Trophallactic fluid proteins in young versus mature Camponotus floridanus colonies

Carpenter ants share crop fluid mouth to mouth, so proteins in this fluid circulate through the whole colony. Fluid pooled from the workers of each colony was collected from field colonies at two stages of the colony life cycle. Young colonies were recently founded and had few workers, while mature colonies were large and long established.

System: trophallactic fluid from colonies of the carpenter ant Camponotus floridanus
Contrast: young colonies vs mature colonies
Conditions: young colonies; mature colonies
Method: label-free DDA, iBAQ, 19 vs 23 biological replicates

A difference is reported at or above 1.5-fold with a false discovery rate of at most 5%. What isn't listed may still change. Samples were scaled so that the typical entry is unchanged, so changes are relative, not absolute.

Of 386 proteins tested, 10 were higher and 5 lower in “young colonies” than in “mature colonies”.

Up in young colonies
Id	Protein name	Fold	Replicates agreeing
EAG_07826	Protein yellow	14×	5/5
EAG_13496	glucose dehydrogenase	12×	19/19
E2AXR8	Circadian clock-controlled protein	12×	10/10
EAG_13139	calexcitin-2	11×	7/9
XP_025263365.1	alpha-amylase A-like	9.6×	14/16
XP_025269485.1	myogenesis-regulating glycosidase-like isoform X2	6.8×	18/19
EAG_16143	cytosolic non-specific dipeptidase isoform X1	6.7×	7/7
XP_011269845.1	dolichyl-diphosphooligosaccharide--protein glycosyltransferase subunit 2	4.2×	7/8
XP_025263304.1	alpha-amylase 1 isoform X2	3.9×	16/19
EAG_00916	aquaporin AQPAn.G isoform X2	3.2×	12/12

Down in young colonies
Id	Name	Fold	Replicates agreeing
EAG_02268	Hexamerin	11×	12/13
EAG_00653	apolipophorins	5.4×	18/19
XP_025262495.1	pheromone-binding protein Gp-9-like	4.6×	10/11
EAG_11874	Arylphorin subunit alpha	4.5×	14/19
XP_019885340.1	uncharacterized protein LOC109610529	3.6×	18/19

Fluid from young colonies is richer in carbohydrate-processing enzymes, including two alpha-amylases and a glucose dehydrogenase. It is poorer in the storage and transport proteins hexamerin, arylphorin and apolipophorins. Young and mature colonies also differ in worker number and in the age mix of their workers, so the change reflects the colony stage as a whole, not age alone.